## Danio rerio atp2a2b – Calcium-transporting ATPase

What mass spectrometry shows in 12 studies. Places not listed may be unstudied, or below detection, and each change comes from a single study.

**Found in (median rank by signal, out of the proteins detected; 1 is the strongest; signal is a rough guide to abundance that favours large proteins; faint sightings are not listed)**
- heart — rank 70 of 1200 (1 study)
- PAC2 cells — rank 300 of 6400 (1 study)
- gastrointestinal tract — rank 330 of 1700 (1 study)
- liver — rank 440 of 3000 (2 studies, 350 to 540)
- atrium — rank 1200 of 5300 (1 study)
- larva — rank 600 of 1300 (1 study)
- sperm — rank 1300 of 4700 (1 study)
- endothelial cells — rank 840 of 2000 (1 study)
- ventricle — rank 1300 of 5000 (1 study)
- larval trunk — rank 1400 of 5700 (1 study)
- embryo — rank 1000 of 2700 (2 studies, 590 to 1500)
- testis — rank 700 of 1100 (1 study)